Gallus gallus EPHA3 (Receptor protein-tyrosine kinase)

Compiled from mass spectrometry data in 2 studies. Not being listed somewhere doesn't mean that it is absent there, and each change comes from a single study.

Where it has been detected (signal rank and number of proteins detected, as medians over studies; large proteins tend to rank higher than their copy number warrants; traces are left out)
- brain: no. 3200 of 6300 (1 study)

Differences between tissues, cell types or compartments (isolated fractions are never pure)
- Gallus gallus embryo cells | migrasomes (collagen) vs cell body | 4.3× higher (n=3)
- Gallus gallus embryo cells | migrasomes (trypsin) vs cell body | 3.7× higher (n=2)